**Galactokinase 2 (galk2), Danio rerio**

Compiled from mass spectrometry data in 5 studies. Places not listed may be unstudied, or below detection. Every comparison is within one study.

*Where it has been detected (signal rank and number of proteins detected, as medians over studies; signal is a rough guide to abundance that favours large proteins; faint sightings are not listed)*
• sperm: #1900 of 4700 (1 study)
• liver: #2200 of 5200 (1 study)
• atrium: #2300 of 5300 (1 study)
• embryo: #2100 of 3800 (1 study)
• ventricle: #2600 of 5000 (1 study)
• larval trunk: #3700 of 5700 (1 study)